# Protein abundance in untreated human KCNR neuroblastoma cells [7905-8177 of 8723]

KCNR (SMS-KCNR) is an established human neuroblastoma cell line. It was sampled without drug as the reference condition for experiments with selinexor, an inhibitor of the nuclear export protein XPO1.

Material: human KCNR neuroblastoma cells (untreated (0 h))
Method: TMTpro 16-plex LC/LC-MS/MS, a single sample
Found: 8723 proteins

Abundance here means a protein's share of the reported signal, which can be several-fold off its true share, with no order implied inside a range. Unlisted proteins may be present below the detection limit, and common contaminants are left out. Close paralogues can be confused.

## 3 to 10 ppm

| gene name | accession | description |
| --- | --- | --- |
| AADAT | Q8N5Z0 | Kynurenine/alpha-aminoadipate aminotransferase, mitochondrial |
| ADAM11 | O75078 | Disintegrin and metalloproteinase domain-containing protein 11 |
| ADGRA3 | Q8IWK6 | Adhesion G protein-coupled receptor A3 |
| AK9 | Q5TCS8 | Adenylate kinase 9 |
| AKAP10 | O43572 | A-kinase anchor protein 10, mitochondrial |
| AKIRIN2 | Q53H80 | Akirin-2 |
| ALKBH7 | Q9BT30 | Alpha-ketoglutarate-dependent dioxygenase alkB homolog 7, mitochondrial |
| AMOT | Q4VCS5 | Angiomotin |
| ANKRD13B | Q86YJ7 | Ankyrin repeat domain-containing protein 13B |
| ANKRD34A | Q69YU3 | Ankyrin repeat domain-containing protein 34A |
| ARHGEF37 | A1IGU5 | Rho guanine nucleotide exchange factor 37 |
| ARID3A | Q99856 | AT-rich interactive domain-containing protein 3A |
| ARL5A | Q9Y689 | ADP-ribosylation factor-like protein 5A |
| ARLN | Q8WVX3 | Sarcoplasmic/endoplasmic reticulum calcium ATPase regulator ARLN |
| ARMC9 | Q7Z3E5 | LisH domain-containing protein ARMC9 |
| ATRNL1 | Q5VV63 | Attractin-like protein 1 |
| B4E3K7 | B4E3K7 | cDNA FLJ56310, highly similar to D-2-hydroxyglutarate dehydrogenase, mitochondrial |
| BCDIN3D | Q7Z5W3 | RNA 5'-monophosphate methyltransferase |
| BICC1 | Q9H694 | Protein bicaudal C homolog 1 |
| BICRAL | Q6AI39 | BRD4-interacting chromatin-remodeling complex-associated protein-like |
| C4A | P0C0L4 | Complement C4-A |
| CCND3 | P30281 | G1/S-specific cyclin-D3 |
| CDCA7L | Q96GN5 | Cell division cycle-associated 7-like protein |
| CDK19 | Q9BWU1 | Cyclin-dependent kinase 19 |
| CEP164 | Q9UPV0 | Centrosomal protein of 164 kDa |
| CEP68 | Q76N32 | Centrosomal protein of 68 kDa |
| CEP72 | Q9P209 | Centrosomal protein of 72 kDa |
| CHFR | Q96EP1 | E3 ubiquitin-protein ligase CHFR |
| CLCN6 | P51797 | H(+)/Cl(-) exchange transporter 6 |
| CNOT6L | Q96LI5 | CCR4-NOT transcription complex subunit 6-like |
| CNTN2 | Q02246 | Contactin-2 |
| CNTN4 | Q8IWV2 | Contactin-4 |
| CNTNAP2 | Q9UHC6 | Contactin-associated protein-like 2 |
| DACH2 | Q96NX9 | Dachshund homolog 2 |
| DDN | O94850 | Dendrin |
| DPF1 | Q92782 | Zinc finger protein neuro-d4 |
| EMC6 | Q9BV81 | ER membrane protein complex subunit 6 |
| ENTPD5 | O75356 | Nucleoside diphosphate phosphatase ENTPD5 |
| ERN1 | O75460 | Serine/threonine-protein kinase/endoribonuclease IRE1 |
| EXT1 | Q16394 | Exostosin-1 |
| FBXL12 | Q9NXK8 | F-box/LRR-repeat protein 12 |
| FBXW5 | Q969U6 | F-box/WD repeat-containing protein 5 |
| FDX1 | P10109 | Adrenodoxin, mitochondrial |
| GAL3ST3 | Q96A11 | Galactose-3-O-sulfotransferase 3 |
| GALT | P07902 | Galactose-1-phosphate uridylyltransferase |
| GAS6 | Q14393 | Growth arrest-specific protein 6 |
| GON7 | Q9BXV9 | EKC/KEOPS complex subunit GON7 |
| GPBP1 | Q86WP2 | Vasculin |
| GRIA4 | P48058 | Glutamate receptor 4 |
| GTF2A1 | P52655 | Transcription initiation factor IIA subunit 1 |
| GTF2IRD2 | Q86UP8 | General transcription factor II-I repeat domain-containing protein 2A |
| HOXD10 | P28358 | Homeobox protein Hox-D10 |
| IFT43 | Q96FT9 | Intraflagellar transport protein 43 homolog |
| INPP5J | Q15735 | Phosphatidylinositol 4,5-bisphosphate 5-phosphatase A |
| IRAK1 | P51617 | Interleukin-1 receptor-associated kinase 1 |
| KCNQ2 | O43526 | Potassium voltage-gated channel subfamily KQT member 2 |
| KLHL26 | Q53HC5 | Kelch-like protein 26 |
| LAGE3 | Q14657 | EKC/KEOPS complex subunit LAGE3 |
| LIMD1 | Q9UGP4 | LIM domain-containing protein 1 |
| LOC122526780 | A0A590UJ96 | Uncharacterized protein |
| LRP11 | Q86VZ4 | Low-density lipoprotein receptor-related protein 11 |
| LRRC75A | Q8NAA5 | Leucine-rich repeat-containing protein 75A |
| MAML1 | Q92585 | Mastermind-like protein 1 |
| MAN2A1 | Q16706 | Alpha-mannosidase 2 |
| MAP3K11 | Q16584 | Mitogen-activated protein kinase kinase kinase 11 |
| METTL21A | Q8WXB1 | Protein N-lysine methyltransferase METTL21A |
| MGAT4B | Q9UQ53 | Alpha-1,3-mannosyl-glycoprotein 4-beta-N-acetylglucosaminyltransferase B |
| MGRN1 | K7EPJ5 | E3 ubiquitin-protein ligase MGRN1 |
| MRPL42 | Q9Y6G3 | Large ribosomal subunit protein mL42 |
| MTRF1L | Q9UGC7 | Peptide chain release factor 1-like, mitochondrial |
| NAT1 | P18440 | Arylamine N-acetyltransferase 1 |
| NECTIN1 | Q15223 | Nectin-1 |
| NFAT5_69600141_102aa | NFAT5_69600141_102aa |  |
| NFATC2IP | Q8NCF5 | NFATC2-interacting protein |
| NFATC3 | Q12968 | Nuclear factor of activated T-cells, cytoplasmic 3 |
| NFYB | P25208 | Nuclear transcription factor Y subunit beta |
| NOTCH1 | P46531 | Neurogenic locus notch homolog protein 1 |
| NPC2 | P61916 | NPC intracellular cholesterol transporter 2 |
| NUDT6 | P53370 | Nucleoside diphosphate-linked moiety X motif 6 |
| OLFM3 | Q96PB7 | Noelin-3 |
| PBLD | P30039 | Phenazine biosynthesis-like domain-containing protein |
| PCDHGB7 | Q9Y5F8 | Protocadherin gamma-B7 |
| PIAS1 | O75925 | E3 SUMO-protein ligase PIAS1 |
| PITPNM2 | Q9BZ72 | Membrane-associated phosphatidylinositol transfer protein 2 |
| PNMA3 | Q9UL41 | Paraneoplastic antigen Ma3 |
| POP7 | O75817 | Ribonuclease P protein subunit p20 |
| PPT2 | Q9UMR5 | Lysosomal thioesterase PPT2 |
| PRMT7 | Q9NVM4 | Protein arginine N-methyltransferase 7 |
| PTPRD | P23468 | Receptor-type tyrosine-protein phosphatase delta |
| Q8N2N5 | Q8N2N5 | cDNA FLJ90097 fis, clone HEMBA1005929, weakly similar to H.sapiens serine/threonine protein kinase EMK |
| RAZ1 | Q9NZG6 | SCAN-related protein RAZ1 |
| RBAK | Q9NYW8 | RB-associated KRAB zinc finger protein |
| REC8 | O95072 | Meiotic recombination protein REC8 homolog |
| RESF1 | Q9HCM1 | Retroelement silencing factor 1 |
| RNF112 | Q9ULX5 | RING finger protein 112 |
| RNF5 | Q99942 | E3 ubiquitin-protein ligase RNF5 |
| RPP25L | Q8N5L8 | Ribonuclease P protein subunit p25-like protein |
| SCD5 | Q86SK9 | Stearoyl-CoA desaturase 5 |
| SIAH1 | Q8IUQ4 | E3 ubiquitin-protein ligase SIAH1 |
| SLC25A17 | O43808 | Peroxisomal membrane protein PMP34 |
| SLC41A3 | Q96GZ6 | Solute carrier family 41 member 3 |
| SMURF1 | Q9HCE7 | E3 ubiquitin-protein ligase SMURF1 |
| SNAPC2 | Q13487 | snRNA-activating protein complex subunit 2 |
| SNAPIN | O95295 | SNARE-associated protein Snapin |
| SPEG | Q15772 | Striated muscle preferentially expressed protein kinase |
| SPOP | O43791 | Speckle-type POZ protein |
| SQSTM1 | Q13501 | Sequestosome-1 |
| SUFU | Q9UMX1 | Suppressor of fused homolog |
| TAF1D | Q9H5J8 | TATA box-binding protein-associated factor RNA polymerase I subunit D |
| TARBP1 | Q13395 | tRNA (guanosine(18)-2'-O)-methyltransferase TARBP1 |
| TFAP4 | Q01664 | Transcription factor AP-4 |
| TGFB1I1 | O43294 | Transforming growth factor beta-1-induced transcript 1 protein |
| TIGD2 | Q4W5G0 | Tigger transposable element-derived protein 2 |
| TMEM135 | Q86UB9 | Transmembrane protein 135 |
| TNFAIP8 | O95379 | Tumor necrosis factor alpha-induced protein 8 |
| TNFRSF21 | O75509 | Tumor necrosis factor receptor superfamily member 21 |
| TRIM65 | Q6PJ69 | E3 ubiquitin-protein ligase TRIM65 |
| TSTD2 | Q5T7W7 | Thiosulfate sulfurtransferase/rhodanese-like domain-containing protein 2 |
| TXNIP | Q9H3M7 | Thioredoxin-interacting protein |
| UBE2A | P49459 | Ubiquitin-conjugating enzyme E2 A |
| UBL7 | Q96S82 | Ubiquitin-like protein 7 |
| UQCC4 | Q4G0I0 | Ubiquinol-cytochrome c reductase complex assembly factor 4 |
| VTI1B | Q9UEU0 | Vesicle transport through interaction with t-SNAREs homolog 1B |
| YBEY | P58557 | Endoribonuclease YbeY |
| ZFAND6 | Q6FIF0 | AN1-type zinc finger protein 6 |
| ZKSCAN4 | Q969J2 | Zinc finger protein with KRAB and SCAN domains 4 |
| ZNF217 | O75362 | Zinc finger protein 217 |
| ZNF253 | O75346 | Zinc finger protein 253 |
| ZNF260 | Q3ZCT1 | Zinc finger protein 260 |
| ZNF430 | Q9H8G1 | Zinc finger protein 430 |
| ZNF444 | Q8N0Y2 | Zinc finger protein 444 |
| ZNF496 | Q96IT1 | Zinc finger protein 496 |

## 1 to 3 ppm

| gene | accession | name |
| --- | --- | --- |
| A0A4D5RA86 | A0A4D5RA86 | Annexin |
| ABCC5 | O15440 | ATP-binding cassette sub-family C member 5 |
| ABHD17B | Q5VST6 | Alpha/beta hydrolase domain-containing protein 17B |
| AEN | Q8WTP8 | Apoptosis-enhancing nuclease |
| ALG2 | Q9H553 | Alpha-1,3/1,6-mannosyltransferase ALG2 |
| ANKRD27 | Q96NW4 | Ankyrin repeat domain-containing protein 27 |
| ARHGAP19 | Q14CB8 | Rho GTPase-activating protein 19 |
| ATXN7 | O15265 | Ataxin-7 |
| AUH | Q13825 | Methylglutaconyl-CoA hydratase, mitochondrial |
| B3GNTL1 | Q67FW5 | Queuosine-tRNA galactosyltransferase |
| BIRC5 | O15392 | Baculoviral IAP repeat-containing protein 5 |
| BLZF1 | Q9H2G9 | Golgin-45 |
| BMERB1 | Q96MC5 | bMERB domain-containing protein 1 |
| BORCS7 | Q96B45 | BLOC-1-related complex subunit 7 |
| BRI3BP | Q8WY22 | BRI3-binding protein |
| BRMS1 | Q9HCU9 | Breast cancer metastasis-suppressor 1 |
| C8orf82 | Q6P1X6 | UPF0598 protein C8orf82 |
| CCDC106 | Q9BWC9 | Coiled-coil domain-containing protein 106 |
| CDR2L | Q86X02 | Cerebellar degeneration-related protein 2-like |
| CLK4 | Q9HAZ1 | Dual specificity protein kinase CLK4 |
| COMMD1 | Q8N668 | COMM domain-containing protein 1 |
| CSPP1 | Q1MSJ5 | Centrosome and spindle pole-associated protein 1 |
| CTSH | P09668 | Pro-cathepsin H |
| CYBA | P13498 | Cytochrome b-245 light chain |
| CYHR1 | Q6ZMK1 | Cysteine and histidine-rich protein 1 |
| DENND11 | A4D1U4 | DENN domain-containing protein 11 |
| DKFZp451F173 | Q86T62 | Uncharacterized protein DKFZp451F173 |
| DYNC2I2 | Q96EX3 | Cytoplasmic dynein 2 intermediate chain 2 |
| EHD2 | Q9NZN4 | EH domain-containing protein 2 |
| EIF2AK1 | Q9BQI3 | Eukaryotic translation initiation factor 2-alpha kinase 1 |
| ELFN1 | P0C7U0 | Protein ELFN1 |
| ENKD1 | Q9H0I2 | Enkurin domain-containing protein 1 |
| ERGIC2 | Q96RQ1 | Endoplasmic reticulum-Golgi intermediate compartment protein 2 |
| EXOSC3 | Q9NQT5 | Exosome complex component RRP40 |
| FAM102B_109102804_437aa | FAM102B_109102804_437aa |  |
| FBN2 | P35556 | Fibrillin-2 |
| FLCN | Q8NFG4 | Folliculin |
| FOXN2 | P32314 | Forkhead box protein N2 |
| FRMD6 | Q96NE9 | FERM domain-containing protein 6 |
| FUCA2 | Q9BTY2 | Plasma alpha-L-fucosidase |
| GABBR1 | Q9UBS5 | Gamma-aminobutyric acid type B receptor subunit 1 |
| GET4 | Q7L5D6 | Golgi to ER traffic protein 4 homolog |
| GGNBP2 | Q9H3C7 | Gametogenetin-binding protein 2 |
| GLI2 | P10070 | Zinc finger protein GLI2 |
| GNB5 | O14775 | Guanine nucleotide-binding protein subunit beta-5 |
| GORASP1 | Q9BQQ3 | Golgi reassembly-stacking protein 1 |
| GRM8 | O00222 | Metabotropic glutamate receptor 8 |
| GUCY1A1 | Q02108 | Guanylate cyclase soluble subunit alpha-1 |
| GZF1 | Q9H116 | GDNF-inducible zinc finger protein 1 |
| HDDC3 | Q8N4P3 | Guanosine-3',5'-bis(diphosphate) 3'-pyrophosphohydrolase MESH1 |
| HINT3 | Q9NQE9 | Adenosine 5'-monophosphoramidase HINT3 |
| HOXD13 | P35453 | Homeobox protein Hox-D13 |
| IDS | P22304 | Iduronate 2-sulfatase |
| IFRD2 | Q12894 | Interferon-related developmental regulator 2 |
| INSM1 | Q01101 | Insulinoma-associated protein 1 |
| IRX2 | Q9BZI1 | Iroquois-class homeodomain protein IRX-2 |
| ITFG2 | Q969R8 | KICSTOR complex protein ITFG2 |
| JMJD4 | Q9H9V9 | 2-oxoglutarate and iron-dependent oxygenase JMJD4 |
| KCTD17 | Q8N5Z5 | BTB/POZ domain-containing protein KCTD17 |
| KIAA2012 | Q0VF49 | Uncharacterized protein KIAA2012 |
| LIN7B | Q9HAP6 | Protein lin-7 homolog B |
| LIPE | Q05469 | Hormone-sensitive lipase |
| LRRTM1 | Q86UE6 | Leucine-rich repeat transmembrane neuronal protein 1 |
| LYSMD1 | Q96S90 | LysM and putative peptidoglycan-binding domain-containing protein 1 |
| MACIR | Q96GV9 | Macrophage immunometabolism regulator |
| MAPK8IP2 | Q13387 | C-Jun-amino-terminal kinase-interacting protein 2 |
| METTL5 | Q9NRN9 | rRNA N(6)-adenosine-methyltransferase METTL5 |
| Mgu | P10746 | Uroporphyrinogen-III synthase |
| MICAL2 | O94851 | [F-actin]-monooxygenase MICAL2 |
| NAP1L3 | Q99457 | Nucleosome assembly protein 1-like 3 |
| NECTIN2 | Q92692 | Nectin-2 |
| ODAD4 | Q96NG3 | Outer dynein arm-docking complex subunit 4 |
| PCDHA8 | Q9Y5H6 | Protocadherin alpha-8 |
| PCDHGA3 | Q9Y5H0 | Protocadherin gamma-A3 |
| PCDHGB2 | Q9Y5G2 | Protocadherin gamma-B2 |
| PCGF3 | Q3KNV8 | Polycomb group RING finger protein 3 |
| PDE4D | Q08499 | 3',5'-cyclic-AMP phosphodiesterase 4D |
| PDZD11 | Q5EBL8 | PDZ domain-containing protein 11 |
| PHLDB2 | Q86SQ0 | Pleckstrin homology-like domain family B member 2 |
| PHYH | O14832 | Phytanoyl-CoA dioxygenase, peroxisomal |
| PIK3R3 | Q92569 | Phosphatidylinositol 3-kinase regulatory subunit gamma |
| PLA2G6 | O60733 | 85/88 kDa calcium-independent phospholipase A2 |
| PLEKHA8 | Q96JA3 | Pleckstrin homology domain-containing family A member 8 |
| PODXL | O00592 | Podocalyxin |
| PTGIS | Q16647 | Prostacyclin synthase |
| PWWP2B | Q6NUJ5 | PWWP domain-containing protein 2B |
| RHBDD3 | Q9Y3P4 | Rhomboid domain-containing protein 3 |
| RORA | P35398 | Nuclear receptor ROR-alpha |
| RORB | Q92753 | Nuclear receptor ROR-beta |
| RPS6KC1 | Q96S38 | Ribosomal protein S6 kinase delta-1 |
| RRAS | P10301 | Ras-related protein R-Ras |
| RTN4R | Q9BZR6 | Reticulon-4 receptor |
| RTN4RL2 | Q86UN3 | Reticulon-4 receptor-like 2 |
| SAMD4A | Q9UPU9 | Protein Smaug homolog 1 |
| SAV1 | Q9H4B6 | Protein salvador homolog 1 |
| SCN2A | Q99250 | Sodium channel protein type 2 subunit alpha |
| SECISBP2L | Q93073 | Selenocysteine insertion sequence-binding protein 2-like |
| SEMA4G | Q9NTN9 | Semaphorin-4G |
| SFXN4 | Q6P4A7 | Sideroflexin-4 |
| SHCBP1 | Q8NEM2 | SHC SH2 domain-binding protein 1 |
| SIRT3 | Q9NTG7 | NAD-dependent protein deacetylase sirtuin-3, mitochondrial |
| SPRY1 | O43609 | Protein sprouty homolog 1 |
| SS18L1 | O75177 | Calcium-responsive transactivator |
| STAT2 | P52630 | Signal transducer and activator of transcription 2 |
| STAT6 | P42226 | Signal transducer and activator of transcription 6 |
| STK11 | Q15831 | Serine/threonine-protein kinase STK11 |
| TAB3 | Q8N5C8 | TGF-beta-activated kinase 1 and MAP3K7-binding protein 3 |
| TADA2B | Q86TJ2 | Transcriptional adapter 2-beta |
| TAX1BP3 | O14907 | Tax1-binding protein 3 |
| TBC1D19 | Q8N5T2 | TBC1 domain family member 19 |
| TBC1D22A | Q8WUA7 | TBC1 domain family member 22A |
| TCEAL2 | Q9H3H9 | Transcription elongation factor A protein-like 2 |
| TDRD7 | Q8NHU6 | Tudor domain-containing protein 7 |
| TEPSIN | Q96N21 | AP-4 complex accessory subunit Tepsin |
| TFE3 | P19532 | Transcription factor E3 |
| TGIF2 | Q9GZN2 | Homeobox protein TGIF2 |
| TMEM132A | Q24JP5 | Transmembrane protein 132A |
| TMEM169 | Q96HH4 | Transmembrane protein 169 |
| TMEM237 | Q96Q45 | Transmembrane protein 237 |
| TPRN | Q4KMQ1 | Taperin |
| TRIM13 | O60858 | E3 ubiquitin-protein ligase TRIM13 |
| TRIM39 | Q9HCM9 | E3 ubiquitin-protein ligase TRIM39 |
| VCPKMT | Q9H867 | Protein N-lysine methyltransferase METTL21D |
| WLS | Q5T9L3 | Protein wntless homolog |
| YJU2B | P13994 | Probable splicing factor YJU2B |
| ZBTB4 | Q9P1Z0 | Zinc finger and BTB domain-containing protein 4 |
| ZBTB5 | O15062 | Zinc finger and BTB domain-containing protein 5 |
| ZCRB1 | Q8TBF4 | Zinc finger CCHC-type and RNA-binding motif-containing protein 1 |
| ZFAT | Q9P243 | Zinc finger protein ZFAT |
| ZNF146 | Q15072 | Zinc finger protein OZF |
| ZNF26 | P17031 | Zinc finger protein 26 |
| ZNF263 | O14978 | Zinc finger protein 263 |
| ZNF282 | Q9UDV7 | Zinc finger protein 282 |
| ZNF518A | Q6AHZ1 | Zinc finger protein 518A |
| ZNF556 | Q9HAH1 | Zinc finger protein 556 |
| ZNF627 | Q7L945 | Zinc finger protein 627 |
| ZNF654 | Q8IZM8 | Zinc finger protein 654 |
| ZNF691 | Q5VV52 | Zinc finger protein 691 |
| ZNF704 | Q6ZNC4 | Zinc finger protein 704 |
| ZNF827 | Q17R98 | Zinc finger protein 827 |
| ZNRD2 | O60232 | Protein ZNRD2 |